== Cricetulus griseus Sm protein F (I79_007823) [G3HBJ3] ==

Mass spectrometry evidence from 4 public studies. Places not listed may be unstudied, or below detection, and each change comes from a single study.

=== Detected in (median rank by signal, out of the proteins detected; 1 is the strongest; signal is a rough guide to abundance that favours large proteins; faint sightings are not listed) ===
  CHO-K1GS cells: rank 1300 of 4700 (1 study)
  CHO-K1 cells: rank 1500 of 4400 (3 studies, 540 to 3000)

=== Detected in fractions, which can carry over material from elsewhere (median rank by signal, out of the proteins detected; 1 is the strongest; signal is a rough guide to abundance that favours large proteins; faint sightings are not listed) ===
  CHO cells, subcellular fractions pooled: rank 910 of 4600 (1 study)